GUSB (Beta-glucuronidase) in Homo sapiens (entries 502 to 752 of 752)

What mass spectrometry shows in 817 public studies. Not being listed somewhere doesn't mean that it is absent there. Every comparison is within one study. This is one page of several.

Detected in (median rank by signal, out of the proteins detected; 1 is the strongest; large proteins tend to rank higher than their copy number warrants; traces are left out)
SNU-C5 cells [#4800 of 8000 (1 study)]
Ramos cells [#4400 of 6700 (2 studies, 4200 to 4700)]
1BR3-hTERT cells [#4700 of 7400 (1 study)]
A549-hACE2 cells (Homo sapiens with Severe acute respiratory syndrome coronavirus 2) [#4500 of 6700 (1 study)]
iPSC-derived neurons [#4900 of 8100 (3 studies, 1800 to 5400)]
OV231 cells [#4700 of 7200 (1 study)]
IMR-90 cells [#4800 of 7500 (1 study)]
trophectoderm-like cells [#5200 of 8600 (1 study)]
iPSC-derived neuronal cells [#4900 of 7600 (1 study)]
SK-MEL-28 cells [#5900 of 11000 (1 study)]
D283 Med cells [#5600 of 9600 (1 study)]
embryoid bodies [#4900 of 7200 (1 study)]
HEK293 Flp-In cells [#5400 of 8400 (1 study)]
NCI-H1975 cells [#5400 of 7900 (1 study)]

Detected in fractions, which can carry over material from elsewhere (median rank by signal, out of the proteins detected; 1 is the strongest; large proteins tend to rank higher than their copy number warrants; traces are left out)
K562 cells, lysosomes [#97 of 3700 (1 study)]
K562 cells, lysosomal insoluble fraction [#200 of 3600 (1 study)]
plasma cells, cell surface [#200 of 3500 (1 study)]
MM.1S cells, cell surface [#240 of 2900 (1 study)]
HepG2 cells, mitochondria [#200 of 1700 (1 study)]
liver, low-speed pellet [#330 of 3600 (1 study)]
urine, extracellular vesicles [#230 of 1700 (5 studies, 130 to 420)]
liver, microsomes [#420 of 3800 (1 study)]
metastatic melanoma tissue, extracellular vesicles [#550 of 6000 (1 study)]
nasal epithelial cells, mucus [#460 of 4000 (1 study)]
A549 cells, late endosomes (Homo sapiens with Influenza A virus) [#700 of 7200 (1 study)]
AMO-1 cells, cell surface [#500 of 3400 (1 study)]
SUIT-2 cells, culture medium [#380 of 1900 (1 study)]
bronchoalveolar lavage fluid, depleted of abundant proteins [#360 of 1700 (1 study)]
HEK293T cells, lysosomes [#460 of 2700 (1 study)]
bronchial epithelial cells, mucus [#580 of 4000 (1 study)]
RKO cells, culture medium [#440 of 2200 (1 study)]
MDA-MB-231 cells, culture medium [#510 of 2800 (2 studies, 380 to 640)]
ASC52telo cells, extracellular vesicles [#590 of 3700 (1 study)]
appendix, lysosome-enriched fraction [#460 of 2100 (1 study)]
HEK293T cells, REEP5-positive ER membrane vesicles [#650 of 3700 (1 study)]
breast fibroblasts, extracellular vesicles [#460 of 1900 (1 study)]
OMM2.5 cells, extracellular vesicles [#430 of 1600 (1 study)]
HEK293T cells, SEC61b-positive ER membrane vesicles [#460 of 1700 (1 study)]
K562 cells, mitochondria soluble fraction [#550 of 2200 (1 study)]
MCF7 cells, membrane and organelle fraction [#530 of 1800 (1 study)]
K562 cells, mitochondria insoluble fraction [#680 of 2700 (1 study)]
Caco-2 cells, culture medium [#630 of 2200 (1 study)]
glioblastoma cells, culture medium [#650 of 2300 (1 study)]
KM12L4a cells, culture medium [#790 of 2700 (1 study)]
U2OS cells, mitochondrial membranes [#940 of 3600 (1 study)]
SW480 cells, culture medium [#1200 of 5100 (1 study)]
Huh7 cells, cytoplasm [#1400 of 5700 (1 study)]
glioblastoma cells, mitochondria-associated membranes [#1700 of 7500 (1 study)]
K562 cells, NP-40-soluble fraction [#1500 of 5400 (1 study)]
angular gyrus, sarkosyl-insoluble fraction [#1800 of 7500 (1 study)]
HEK293T cells, microsomes [#1900 of 6400 (1 study)]

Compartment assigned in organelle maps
lysosome [U2OS cells, MRC-5 cells, fibroblasts, liver, SGBS adipocytes, A549 cells]

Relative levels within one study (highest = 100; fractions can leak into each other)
T47D cells 100, HCC1419 cells 98, MCF7 cells 81, MDA-MB-157 cells 74, down to CAL-51 cells 42
SUM185PE cells 100, HCC2157 cells 92, MDA-MB-453 cells 73, MDA-MB-231 cells 69, down to HCC1937 cells 36
hepatocytes 100, Kupffer cells 38, liver sinusoidal endothelial cells 3, hepatic stellate cells 3
embryoid bodies 100, embryonic stem cells 71, foreskin fibroblasts 44
embryoid bodies 100, embryonic stem cells 56, foreskin fibroblasts 44
MM1 cells 100, Kasumi-1 cells 68, Mono-Mac-6 cells 53, ML-2 cells 47, down to HEL92.1.7 cells 11
SH-4 cells 100, SK-MEL-3 cells 54, RPMI-7951 cells 52, G-361 cells 40, down to SK-MEL-1 cells 30
TALL-104 cells 100, COG-LL-394h cells 77, TMD5 cells 75, CCRF-CEM cells 58, down to MN-60 cells 18
TT cells 100, COR-L24 cells 46, KYSE-270 cells 21, SU.86.86 cells 9
SK-N-AS cells 100, Jurkat cells 74, HEK293T cells 49, CAL-33 cells 15
stromal vascular fraction 100, white adipose tissue 42, adipocytes 19
RPE1 cells 100, U2OS cells 100, HCT116 cells 61, HEK293T cells 43
Hep3B cells 100, PLC/PRF/5 cells 75, SNU-387 cells 54, PH5CH hepatocytes 42, down to HLE cells 8
MCF7 cells 100, K562 cells 99, SK-MEL-2 cells 74, A431 cells 57, down to BLM cells 14
LNCaP cells 100, U2OS cells 29, K562 cells 25, Jurkat cells 21, down to RKO cells 5
Hep3B cells 100, PLC/PRF/5 cells 75, SNU-387 cells 54, PH5CH cells 42, down to HLE cells 8
GIN31 cells membranes 100, GIN8 cells membranes 81, astrocytes membranes 23, GIN28 cells membranes 16
CaOV3 cells 100, OVSAHO cells 85, IGROV1 cells 64, KURAMOCHI cells 62, down to ES-2 cells 24
fractions of DiFi cells: non-vesicular fraction 100, heavy extracellular vesicles 31, extracellular vesicles 3
fractions of HEK293T cells: REEP5-positive ER membrane vesicles 100, microsomes 42, whole 13
fractions of HEK293T cells: SEC61b-positive ER membrane vesicles 100, microsomes 20, whole 10
fractions of MDA-MB-231 cells: motile vesicles 100, large extracellular vesicles 57, blebbisomes 48, small extracellular vesicles 26

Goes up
human 1BR3-hTERT immortalized fibroblasts; 6 Gy irradiation (48 h) vs untreated, in PBRM1 knockout cells: 1.4x (n=2)
extracellular vesicles isolated from human amniotic fluid; term vs second trimester gestation: 2.4x (n=6)
human ASC/TERT1 adipose-derived mesenchymal stem cells carrying an empty vector; osteogenic induction for 14 days vs growth medium (day 0), mock control cells: 2.2x (n=3)
sorted CD14++CD16- classical blood monocytes of adults; ARDS vs healthy control: 9.6x (n=4)
brain tissue from human donors; c9+FTLD-TDP vs healthy control: 1.6x (n=10)
primary human brain microvascular endothelial cells expanded in culture; 100 µM paraquat (24 h) vs untreated: 1.8x (n=3)
surgically resected breast tissue from patients with triple-negative breast cancer; triple-negative breast tumor vs matched adjacent non-tumor tissue: 2.3x (n=9)
engineered cardiac microtissues from human embryonic stem cell-derived cardiomyocytes and fibroblasts; hESC-macrophage engraftment vs no macrophages, day 3: 3.1x (n=7)
engineered cardiac microtissues from human embryonic stem cell-derived cardiomyocytes and fibroblasts; hESC-macrophage engraftment vs no macrophages, day 14: 2.4x (n=9)
normal human dermal fibroblasts cultured in vitro; conversion into adipocyte-like cells vs non-converted fibroblasts: 11x (n=6)
human neocortex-derived neuroepithelial stem cell cultures; 30 days of differentiation vs undifferentiated stem cells: 2.2x (n=3)
human neocortex-derived neuroepithelial stem cell cultures; 60 days of differentiation vs undifferentiated stem cells: 4.8x (n=3)
human neocortex-derived neuroepithelial stem cell cultures; 90 days of differentiation vs undifferentiated stem cells: 5.2x (n=3)
human neocortex-derived neuroepithelial stem cell cultures; 120 days of differentiation vs undifferentiated stem cells: 14x (n=2)
conditioned medium of human DiFi colorectal cancer cells; 3D bioreactor vs 2D plate culture, exomeres: 4.7x (n=3)
conditioned medium of human DiFi colorectal cancer cells; 3D bioreactor vs 2D plate culture, supermeres: 12x (n=3)
embryoid bodies differentiated from human hi12 iPSCs vs human hi12 induced pluripotent stem cells; embryoid bodies vs iPSCs: 1.9x (n=3)
embryoid bodies differentiated from human H9 embryonic stem cells vs human H9 embryonic stem cells; embryoid body differentiation vs undifferentiated stem cells: 1.4x (n=3)
embryoid bodies differentiated from human HS980 embryonic stem cells vs human HS980 embryonic stem cells; embryoid body differentiation vs undifferentiated stem cells: 1.7x (n=3)
frontal cortex tissue homogenates from human donors; cerebral amyloid angiopathy vs non-demented controls (Braak 0-3): 1.7x (n=5)
human GSC456 glioblastoma stem cells; YRDC knockdown vs control knockdown, both in high threonine medium: 2.1x (n=4)
human HEK293 cells; COX6B1 knockout vs wild type: 2.5x (n=3)
human HEK293 cells; ATP5F1B knockout vs wild type: 2.8x (n=3)
human HEK293 cells; SDHA knockout vs control: 2.3x (n=3)
human HEK293 wild-type cells; hypoxia (1% O2, 1 week) vs normoxia (21% O2): 1.6x (n=3)
human HEK293T cells; chronic heat stress 39 °C for 4 days vs 37 °C, Hsp90β knockout: 1.5x (n=3)
3D spheroids of primary human hepatocytes; serum-free substitute vs fetal bovine serum at seeding, 2 weeks culture: 1.5x (n=4)
3D spheroids of primary human hepatocytes; serum-free substitute vs fetal bovine serum at seeding, 3 weeks culture: 1.7x (n=4)
human HL-60 acute myeloid leukemia cells; venetoclax-azacitidine resistant subline vs parental: 2.6x (n=4)
human HL-60 clone 15 cells; sodium butyrate (0.5 mM, 5 days) vs undifferentiated: 1.6x (n=4)
human HT-1080 cells; PSTK knockout vs wild type: 1.6x (n=5)
human HT-1080 cells; PSTK knockout vs wild type, both treated with BSO: 1.7x (n=5)
induced hepatocytes differentiated from human iPSCs in culture vs human induced pluripotent stem cells; induced hepatocytes vs iPSCs, both control: 1.7x (n=5)
H9 human embryonic stem cells differentiating into induced neurons by NGN2 induction; day 2 vs day 0 of neuronal differentiation: 1.7x (n=2)
H9 human embryonic stem cells differentiating into induced neurons by NGN2 induction; day 4 vs day 0 of neuronal differentiation: 2.4x (n=2)
H9 human embryonic stem cells differentiating into induced neurons by NGN2 induction; day 6 vs day 0 of neuronal differentiation: 2.3x (n=2)
H9 human embryonic stem cells differentiating into induced neurons by NGN2 induction; day 8 vs day 0 of neuronal differentiation: 2.3x (n=2); this study has 2 more such comparisons
human iPSC-derived cells carrying doxycycline-inducible NGN2, cultured feeder-free; day 7 of neuronal induction vs undifferentiated iPSCs: 1.6x (n=3)
human iPSC-derived cells carrying doxycycline-inducible NGN2, cultured feeder-free; day 14 of neuronal induction vs undifferentiated iPSCs: 1.5x (n=3)
human iPSC-derived cardiomyocytes; day 60 vs day 5 of maturation, cTnC D65A mutant: 2.9x (n=3)
human induced pluripotent stem cells differentiated into keratinocytes in culture; day 17 of differentiation vs day 0: 2.4x (n=5)
human KOLF2.1J iPSCs differentiated into neurons in culture; day 3 of neuronal differentiation vs undifferentiated iPSCs: 1.8x (n=5)
human KOLF2.1J iPSCs differentiated into neurons in culture; day 7 of neuronal differentiation vs undifferentiated iPSCs: 2.1x (n=5)
human Ff-I01 iPSCs differentiated into hepatocyte-like cells in 2D culture; day 11 of differentiation vs day 0 iPSCs: 1.4x (n=3)
human Ff-I01 iPSCs differentiated into hepatocyte-like cells in 2D culture; day 17 of differentiation vs day 0 iPSCs: 2x (n=2)
human Ff-I01 iPSCs differentiated into hepatocyte-like cells in 2D culture; day 21 of differentiation vs day 0 iPSCs: 1.8x (n=3)
human K562 cells with SNORD127 gene inactivated; PMA vs untreated, in SNORD127-inactivated cells: 1.7x (n=3)
human K562 cells with SNORD98 gene inactivated; PMA vs untreated, in SNORD98-inactivated cells: 1.7x (n=4)
human K562 cells with SNORD91A gene inactivated; PMA vs untreated, in SNORD91A-inactivated cells: 2x (n=4)
immortalized human KM155C25 skeletal muscle satellite cells; differentiation day 2 (48 h) vs proliferating myoblasts (day -1): 1.3x (n=3)
human LNCaP prostate cancer cells vs human RWPE-1 benign prostate epithelial cells; LNCaP prostate cancer cells vs benign RWPE-1 cells, both in MEM: 3.8x (n=3)
human LUHMES cells differentiated towards neurons in culture; day 15 of differentiation vs day 0, wild type: 2.4x (n=3)
human macrophages cultured on type I collagen; M2a vs M1 polarization, both in 2D culture: 2.6x (n=2)
human MDA-MB-231 breast cancer cells; Melbourne Medium vs conventional DMEM, both in 2D culture: 1.5x (n=4)
human MDA-MB-231 triple-negative breast cancer cells; radioresistant vs parental (radiosensitive): 1.6x (n=3)
human MOLM-14 acute myeloid leukemia cells; 100 nM crenolanib vs DMSO control: 1.4x (n=3)
monocyte-derived myeloid cells from healthy human blood donors; CAF-induced MDSC vs immature dendritic cells: 1.8x (n=3)
hSYN1::dTomato-positive cells FACS-sorted from telencephalic organoids grown from human H9 dual reporter stem cells; day 120 vs day 40 in hSYN1::dTomato+ neurons: 1.5x (n=3)
human OCI-Ly8 diffuse large B cell lymphoma cells; EZH2 inhibitor vs DMSO: 1.5x (n=4)
human OCI-Ly8 diffuse large B cell lymphoma cells; DOT1L inhibitor plus EZH2 inhibitor vs DMSO: 1.7x (n=4)
formalin-fixed paraffin-embedded pancreas tissue from people; acinar cell carcinoma vs normal: 5.1x (n=9)
formalin-fixed paraffin-embedded pancreas tissue from people; pancreatoblastoma vs normal: 5.3x (n=9)
formalin-fixed paraffin-embedded pancreas tissue from people; pancreatic ductal adenocarcinoma vs normal: 2.5x (n=9)
human PaTu-8902 pancreatic cancer cells; 500 nM brequinar (7 days) vs DMSO: 1.3x (n=3)
human PaTu-8902 pancreatic cancer cells; 5 uM brequinar (7 days) vs DMSO: 1.5x (n=3)
human PaTu-8988T pancreatic cancer cells; 5 uM brequinar (24 h) vs DMSO: 1.4x (n=3)
human PC-3 prostate cancer cells; long-term zinc treatment vs untreated: 3.4x (n=3)
human ReNcell neural stem cells differentiated into neurons; day 8 vs day 0 of neuronal induction, 2D culture: 2.1x (n=2)
human ReNcell neural stem cells differentiated into neurons; day 18 vs day 0 of neuronal induction, 2D culture: 3.1x (n=2)
human ReNcell neural stem cells differentiated into neurons; day 3 vs day 0 of neuronal induction, 3D culture: 1.7x (n=2)
human ReNcell neural stem cells differentiated into neurons; day 8 vs day 0 of neuronal induction, 3D culture: 2.2x (n=2)
human ReNcell neural stem cells differentiated into neurons; day 18 vs day 0 of neuronal induction, 3D culture: 3.2x (n=2)
in vitro differentiated human SGBS adipocytes; 10 µM TBBPA vs DMSO (8 days): 1.6x (n=4)
human SH-SY5Y neuroblastoma cells; retinoic acid (7 days) vs vehicle: quantified only in RA 7 d (n=3)
human SH-SY5Y neuroblastoma cells; differentiated vs undifferentiated, wild type: 2.9x (n=3)
human SH-SY5Y neuroblastoma cells; retinoic acid in 10% FBS for 6 days vs undifferentiated: 3.2x (n=3)
human SH-SY5Y neuroblastoma cells; retinoic acid then retinoic acid plus TPA in 10% FBS for 6 days vs undifferentiated: 4.6x (n=3)
human SH-SY5Y neuroblastoma cells; retinoic acid in 3% FBS for 6 days vs undifferentiated: 1.8x (n=3)
human SH-SY5Y neuroblastoma cells; retinoic acid then retinoic acid plus TPA in 3% FBS for 6 days vs undifferentiated: 3x (n=3)
human SH-SY5Y neuroblastoma cells; differentiation for 10 days vs undifferentiated, wild type: 1.5x (n=3)
human SK-HEP-1 hepatocellular carcinoma cells; 3D culture vs 2D culture: 1.5x (n=4)
skin tape strips from adults with moderate-to-severe atopic dermatitis, abrocitinib arm; abrocitinib 4 weeks vs before treatment, lesional skin: 3.1x (n=11)
postoperative abdominal drain fluid from patients after pancreatic surgery; postoperative leakage vs no leakage, day 3 after surgery: 1.7x (n=14)
PMA-differentiated human THP-1 macrophages vs human THP-1 cells; PMA-differentiated M0 macrophages vs undifferentiated THP-1 monocytes: 2.7x (n=3)
human U251 glioblastoma cells under continuous temozolomide treatment; temozolomide for 6 days vs untreated: 1.9x (n=5)

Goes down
human acute myeloid leukaemia cells; TGS1 knockdown vs control shRNA: 1.6x (n=3)
ascending colon biopsies from pediatric patients; Crohn's disease affected area vs control: 1.9x (n=32)
ascending colon biopsies from pediatric patients; ulcerative colitis affected area vs control: 1.8x (n=30)
primary B cells isolated from human peripheral blood and cultured; EBV infection (2 days) vs uninfected: 1.8x (n=3)
primary B cells isolated from human peripheral blood and cultured; EBV infection (4 days) vs uninfected: 1.9x (n=3)
primary B cells isolated from human peripheral blood and cultured; EBV infection (7 days) vs uninfected: 1.8x (n=3)
primary chronic lymphocytic leukemia B cells from peripheral blood of patients, cultured ex vivo; 96 h after BCR stimulation vs before stimulation: 2.2x (n=6)
colorectal carcinoma tissue vs colorectal adenoma tissue; colorectal cancer vs adenoma: 2.3x (n=30)
colorectal adenocarcinoma tissue of colorectal cancer patients vs colonic mucosa of colorectal cancer patients; colorectal adenocarcinoma vs matched benign colonic mucosa: 1.5x (n=15)
primary human coronary artery endothelial cells cultured for 7 days; 1% O2 vs 20% O2 for 7 days: 1.8x (n=5)
esophageal biopsies from humans; Barrett's esophagus vs normal esophagus: 2x (n=5)
human HCT116 colorectal cancer cells; BRG1 knockout after 8 months vs early time point: 1.4x (n=2)
human Flp-In T-REx HEK293 cells inducibly expressing V5-FLAG-tagged GCase or empty vector; E326K GCase overexpression vs empty vector: 1.4x (n=2)
mitochondria isolated from human HEK293 cells; YME1L siRNA vs control siRNA, in wild type: 2.3x (n=3)
human HEK293T cells; chronic heat stress 39 °C for 1 day vs 37 °C, wild type: 1.8x (n=3)
lysosomes purified from human HEK293T cells; LYSET knockout vs wild type: 8.9x (n=3)
hepatic progenitor cells (day 9 of differentiation) derived from human embryonic stem cells; HNF4A SUMO consensus motif mutant (K365R, D367A) vs wild type, at day 9: 2x (n=4)
immature hepatocytes (day 16 of differentiation) derived from human embryonic stem cells; HNF4A DNA-binding domain deletion vs wild type, at day 16: 1.5x (n=4)
human HepG2 cells; simvastatin (25 µM, 48 h) vs vehicle control: quantified only in control (n=3, technical repeats)
human HMC3 microglial cells; Torin2 (24 h) vs DMSO: 2x (n=3)
human Huh7.5 hepatoma cells transduced with lentivirus; Zika virus infection vs mock, in empty-vector control cells: 3.4x (n=4)
human induced pluripotent stem cells 201B7 vs human dermal fibroblasts HDF1388 in culture; iPSC 201B7 vs parental dermal fibroblasts: 1.6x (n=3)
human induced pluripotent stem cells differentiated into keratinocytes in culture; passage 0 vs day 17 of differentiation: 2.3x (n=5)
human K029A melanoma cells; chronic BRAF-inhibitor resistant vs parental, both DMSO-treated: 1.8x (n=3)
lysosomes isolated by Lyso-IP from human K562 CRISPRi cells (total lysosomal extract); ATP6V1E1 knockdown vs non-targeting control: 3.5x (n=3)
formalin-fixed paraffin-embedded liver tissue from patients with hepatocellular carcinoma; lymphocyte-rich hepatocellular carcinoma vs adjacent normal tissue: 1.6x (n=13)
early-stage non-small cell lung cancer tumours; squamous cell carcinoma vs adenocarcinoma: 1.4x (n=32)
human MCF-7 breast cancer cells; FGF4 (24 h) vs control: 1.6x (n=3)
human MCF7 breast cancer cells; long-term estrogen-deprived (LTED) vs parental, both serum-starved and unstimulated: 2x (n=3)
human MCF7 breast cancer cells; long-term estrogen-deprived (LTED) cells in their own estrogen-free medium vs parental cells in normal medium: 1.6x (n=3)
human MCF7 breast cancer cells; long-term estrogen deprivation vs parental regular medium: 1.5x (n=3)
human MDA-MB-231 breast cancer cells; PLXNB2 siRNA knockdown vs control siRNA, both as clusters: 1.9x (n=3)
human MDA-MB-231 triple-negative breast cancer cells; cisplatin-resistant vs cisplatin-sensitive: 2x (n=3)
human MDA-MB-231 breast cancer cells; palbociclib (7 days) vs DMSO, in serum-containing medium: 1.3x (n=2)
serum-free culture medium of human MDA-MB-231 breast cancer cells; palbociclib (7 days) vs DMSO: 3.2x (n=3)
human MM.1S multiple myeloma cells; pomalidomide (24 h) vs DMSO: 1.3x (n=2)
human MM.1S multiple myeloma cells; palbociclib (24 h) vs DMSO: 1.5x (n=2)
human MM.1S multiple myeloma cells; YKL-06-102 (24 h) vs DMSO: 1.6x (n=2)
human MO3.13 oligodendroglial cell line; PMA vs untreated: 1.8x (n=3)
in vitro polarized macrophages derived from blood monocytes of healthy donors; M1 polarization (LPS + IFN-gamma) vs M2 polarization (IL-4 + IL-13): 3x (n=3)
primary human myotubes differentiated in culture from skeletal muscle myoblasts in serum-free medium; day 10 vs day 1 of differentiation, without IGF1: 2x (n=4)
primary human myotubes differentiated in culture from skeletal muscle myoblasts in serum-free medium; day 10 vs day 1 of differentiation, with IGF1: 3.2x (n=4)
human OE33 oesophageal adenocarcinoma cells; radioresistant OE33R vs parental radiosensitive OE33P: 1.9x (n=4)
human PANC-1 pancreatic cancer cells; RMC-7977 (168 h) vs DMSO: 2x (n=3)
human PC3 cells; compound T (48 h) vs DMSO: 2.2x (n=3)
human PSN1 pancreatic cancer cells; JNJ-64619178 plus indisulam (96 h) vs DMSO: 1.7x (n=8)
human induced pluripotent stem cell-derived retinal pigment epithelium monolayers; 48 h after enzymatic dissociation vs undissociated monolayer: 1.4x (n=3)
human RPE1 cells arrested in G1 with palbociclib; palbociclib alone (enlarged) vs palbociclib plus Torin1 for 6 days: 1.6x (n=3)
human RPE1 cells arrested in G1 with palbociclib; enlarged cells vs contact-inhibited cells, both in palbociclib for 6 days: 2.6x (n=3)
full-thickness skin biopsies from leg wounds of healthy older adults; 2 days after wounding vs 1 day after wounding: 1.5x (n=14)
full-thickness skin biopsies from leg wounds of healthy older adults; 7 days after wounding vs 1 day after wounding: 2x (n=14)
sonicate fluid from arthroplasty components removed at revision surgery from people; periprosthetic joint infection vs non-infectious arthroplasty failure: 1.8x (n=24)
human U1 promonocytic cells latently infected with HIV-1; prostratin vs untreated: 1.4x (n=3)
human U1 promonocytic cells latently infected with HIV-1; DON plus prostratin vs untreated: 1.3x (n=3)
human UM-Chor1 chordoma cells expressing Cas9; TBXT-inhibiting DARPin D4 vs control DARPin E3_5, both with IGFBP3 knockout: 1.6x (n=3)
urine of adult people; CKD stage 5 vs healthy controls: 5.1x (n=6)
urine of adult people; CKD stage 5 vs CKD stage 1: 5.3x (n=9)

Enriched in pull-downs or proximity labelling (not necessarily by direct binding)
anti-HA pull-downs from human A549 cells constitutively expressing HA-tagged proteins; HA-calnexin pull-down vs HA tag alone, mock-infected: quantified only in CNX mock (n=4)
anti-HA pull-downs from human A549 cells expressing HA-tagged viral proteins; HA-SARS-CoV ORF8 pull-down vs control pull-down: quantified only in SARS ORF8 (n=4)
anti-FLAG pull-downs from human cells expressing FLAG-tagged constructs; RP11-433J24.5 microprotein pull-down vs FLAG control: quantified only in RP11-433J24.5 bait (n=3)
anti-FLAG pull-downs from human Flp-In T-REx HEK293 cells inducibly expressing V5-FLAG-tagged GCase or empty vector; wild-type GCase pull-down vs empty vector control: 4.6x (n=2)
anti-FLAG pull-downs from human Flp-In T-REx HEK293 cells inducibly expressing V5-FLAG-tagged GCase or empty vector; E326K GCase pull-down vs empty vector control: 4.3x (n=2)
anti-FLAG pull-downs from human Flp-In T-REx HEK293 cells inducibly expressing V5-FLAG-tagged GCase or empty vector; L444P GCase pull-down vs empty vector control: 4.9x (n=2)
anti-ALFA pull-downs from human HEK293T CNX knockout cells; ALFA-calnexin pull-down vs empty vector pull-down: quantified only in ALFA-CNX (n=3)
lysosome immunoprecipitations from human 293T cells expressing tagged TMEM192; TMEM192-3xHA vs TMEM192-2xFLAG IP, in parental cells: 770x (n=4)
lysosome immunoprecipitations from human 293T cells expressing tagged TMEM192; TMEM192-3xHA vs TMEM192-2xFLAG IP, in TECPR2 mutant cells: quantified only in MUT HA LysoIP (n=4)
anti-myc pull-downs from human HEK293T cells; EMC1-myc (Bpa variants) pull-down vs empty vector control: 3.9x (n=4)
probe-labelled protein enrichments from human HEK293T cells; proN6pA probe (100 µM) vs DMSO: 2.2x (n=4)
XO44 probe pull-downs from human MV4-11 cells; 1 µM XO44 probe vs no probe (DMSO only): quantified only in Probe only (n=2)
primary high-grade serous ovarian cancer cells derived from patient ascites and cultured ex vivo; 3D spheres enriched for cancer stem cells vs adherent 2D culture: 4.1x (n=10)

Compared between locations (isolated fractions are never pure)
Homo sapiens A549 cells; late vs early endosomes, infected without amphotericin B: 5.6x higher (n=3)
Homo sapiens; primary adipocytes vs stromal vascular fraction: 4.5x lower (n=7)
Homo sapiens CD4+ T cells; nucleus vs cytosol, resting cells: 2.8x lower (n=3)
Homo sapiens CD4+ T cells; membrane/organelle fraction vs cytosol, resting cells: 1.3x lower (n=3)
cortical brain tissue of healthy adult humans; isolated cerebral vessels vs bulk cortical tissue: 8.2x higher (n=4)
conditioned medium of human DiFi colorectal cancer cells; exomeres vs extracellular vesicle pellet, 2D culture: 30x higher (n=3)
conditioned medium of human DiFi colorectal cancer cells; exomeres vs extracellular vesicle pellet, 3D culture: 4.1x higher (n=3)
conditioned medium of human DiFi colorectal cancer cells grown in a 3D hollow-fiber bioreactor; heavy EVs vs small EVs: 22x higher (n=4)
conditioned medium of human DiFi colorectal cancer cells grown in a 3D hollow-fiber bioreactor; non-vesicular fraction vs small EVs: 32x higher (n=4)
Homo sapiens; foreskin fibroblasts vs H9 embryonic stem cells: 1.6x lower (n=3)
human HEK293T cells expressing cleavable epitope-tagged REEP5; microsomes vs cell lysate: 2.6x higher (n=3)
human HEK293T cells expressing cleavable epitope-tagged SEC61b; microsomes vs cell lysate: 1.9x higher (n=3)
Homo sapiens; hepatic stellate cells vs hepatocytes: 34x lower (n=3)
Homo sapiens; HLE cells vs PH5CH hepatocytes: 4.4x lower (n=3)
Homo sapiens; KURAMOCHI vs NIHOVCAR3 cells: 2.4x higher (n=6)
Homo sapiens; KURAMOCHI vs CAOV3 cells: 1.6x lower (n=6)
Homo sapiens; liver sinusoidal endothelial cells vs hepatocytes: 26x lower (n=3)
extracellular vesicles from human MDA-MB-231 breast cancer cells; MoVes vs small EVs: 3.7x higher (n=3)
Homo sapiens; monocytes vs CD8+ T cells: 2x higher (n=4)
Homo sapiens; hSYN1::dTomato+ neurons vs SOX2::EGFP+ progenitors at day 120: 1.3x higher (n=3)
Homo sapiens; fibroblast-like synoviocytes vs mesenchymal stromal cells: 1.9x higher (n=5)
Homo sapiens; whole adipose tissue vs stromal vascular fraction: 2.3x lower (n=7)